Aedes aegypti 5578623, Amidophosphoribosyltransferase [A0A6I8T8F8]

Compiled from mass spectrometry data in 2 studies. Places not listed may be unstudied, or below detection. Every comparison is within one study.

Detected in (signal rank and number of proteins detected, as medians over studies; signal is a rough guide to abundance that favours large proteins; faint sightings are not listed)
- testis (Aedes aegypti with Wolbachia pipientis) [#620 of 2400 (1 study)]
- Aag-2 cells [#940 of 1400 (1 study)]

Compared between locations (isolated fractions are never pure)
- early embryo vs testis [Aedes aegypti]: quantified only in testis (n=3)